Title: Arabidopsis thaliana DNA polymerase alpha catalytic subunit (POLA)

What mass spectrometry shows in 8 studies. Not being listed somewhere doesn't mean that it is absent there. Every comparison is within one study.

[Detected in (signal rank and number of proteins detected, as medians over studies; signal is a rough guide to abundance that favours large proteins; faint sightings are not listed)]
  whole plant — rank 2600 of 7300 (2 studies, 2200 to 3000)
  root — rank 2500 of 6400 (2 studies, 1100 to 3900)
  seedling — rank 3000 of 5800 (1 study)

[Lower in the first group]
  leaves of hydroponically grown Arabidopsis thaliana plants carrying dexamethasone-inducible Agrobacterium ipt (DEX:IPT); cold (5 °C, 7 days) at low light vs 20 °C at standard light, both with dexamethasone: 8.3x
  leaves of hydroponically grown Arabidopsis thaliana plants carrying dexamethasone-inducible Agrobacterium ipt (DEX:IPT); cold (5 °C, 7 days) in the dark vs 20 °C at standard light, both with dexamethasone: 4.7x
  roots of 14-day-old Arabidopsis thaliana seedlings grown on MS Gelzan plates; proUBQ10::sfGFP-MfnG (OMY-producing) vs wild type: 1.7x (n=3)
  Arabidopsis thaliana cell suspension cultures; light-grown vs dark-grown: quantified only in dark (n=4)

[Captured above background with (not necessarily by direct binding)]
  GFP-trap pull-downs from nuclei of Arabidopsis thaliana shoot tissue; CHR4 pull-down vs YFP alone: 9.7x (n=3)